## Drosophila melanogaster Arc1, Activity-regulated cytoskeleton associated protein 1

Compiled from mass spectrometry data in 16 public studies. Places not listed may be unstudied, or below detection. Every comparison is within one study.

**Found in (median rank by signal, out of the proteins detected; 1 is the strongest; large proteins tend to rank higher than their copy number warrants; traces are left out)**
• larva | no. 690 of 5100 (2 studies, 430 to 940)
• S2R+ cells | no. 720 of 4200 (1 study)
• midgut | no. 520 of 1900 (2 studies, 270 to 760)
• prepupa | no. 1100 of 6900 (1 study)
• whole body | no. 940 of 3100 (3 studies, 920 to 1400)
• head | no. 1500 of 5300 (3 studies, 580 to 3200)
• testis | no. 1700 of 5700 (1 study)
• S2 cells | no. 900 of 1400 (1 study)
• S2 cells (Drosophila melanogaster with Cricket paralysis virus) | no. 950 of 1400 (1 study)

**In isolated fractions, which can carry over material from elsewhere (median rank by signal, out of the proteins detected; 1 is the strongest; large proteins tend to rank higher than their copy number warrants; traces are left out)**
• L2-4 cells, cytoplasm | no. 300 of 3300 (1 study)
• L2-4 cells, membranes | no. 460 of 3900 (1 study)
• L2-4 cells, soluble nuclear extract | no. 700 of 3800 (1 study)
• L2-4 cells, chromatin | no. 740 of 3400 (1 study)

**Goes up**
• POLγ exonuclease-deficient mtDNA mutator vs tamas wild-type control [fat body of third instar Drosophila melanogaster larvae]: 6.7-fold (n=4)
• P. entomophila infection (6 h) vs uninfected [dissected guts of adult male Drosophila melanogaster]: 1.5-fold (n=5)
• P. entomophila infection (16 h) vs uninfected [dissected guts of adult male Drosophila melanogaster]: 1.8-fold (n=5)
• P. entomophila infection (16 h) vs uninfected [dissected guts of adult female Drosophila melanogaster]: 2-fold (n=5)
• POLγ exonuclease-deficient mtDNA mutator vs tamas wild-type control [whole third instar Drosophila melanogaster larvae]: 2.5-fold (n=4)
• Virilizer knockdown vs lacZ control knockdown [Drosophila S2R+ cells]: 1.6-fold (n=4)
• RpS3 heterozygous mutant vs wild type [wing imaginal discs of third-instar larvae of Drosophila melanogaster]: 13-fold (n=3)

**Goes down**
• additional heterozygous Xrp1 M2-73 mutation vs RpS3 heterozygous mutant alone [wing imaginal discs of third-instar larvae of Drosophila melanogaster]: 8.2-fold (n=3)

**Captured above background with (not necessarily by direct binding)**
• anti-dCoREST pull-down vs IgG control [anti-dCoREST pull-downs from nuclear extracts of Drosophila melanogaster S2 cells]: 76-fold (n=4)